# Chlamydomonas reinhardtii CHLRE_01g049132v5 (ADP-ribosyl cyclase/cyclic ADP-ribose hydrolase)

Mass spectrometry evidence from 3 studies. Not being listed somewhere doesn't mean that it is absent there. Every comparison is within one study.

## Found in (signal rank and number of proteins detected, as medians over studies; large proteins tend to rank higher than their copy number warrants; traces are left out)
cultured cells: no. 1900 of 6700 (2 studies, 1400 to 2300)

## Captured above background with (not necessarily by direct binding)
uL5c-HA pull-down vs untagged control, both at 25 °C, in anti-HA pull-downs of plastid ribosomes (uL5c-HA) from Chlamydomonas reinhardtii CC-1690 cells vs anti-HA pull-downs from Chlamydomonas reinhardtii CC-1690 cells without HA-tagged protein: quantified only in L5-HA 25C (n=3)
uL5c-HA pull-down vs untagged control, both after 15 min at 40 °C, in anti-HA pull-downs of plastid ribosomes (uL5c-HA) from Chlamydomonas reinhardtii CC-1690 cells vs anti-HA pull-downs from Chlamydomonas reinhardtii CC-1690 cells without HA-tagged protein: quantified only in L5-HA 15 min heat (n=3)
uL5c-HA pull-down vs untagged control, both after 180 min at 40 °C, in anti-HA pull-downs of plastid ribosomes (uL5c-HA) from Chlamydomonas reinhardtii CC-1690 cells vs anti-HA pull-downs from Chlamydomonas reinhardtii CC-1690 cells without HA-tagged protein: quantified only in L5-HA 180 min heat (n=3)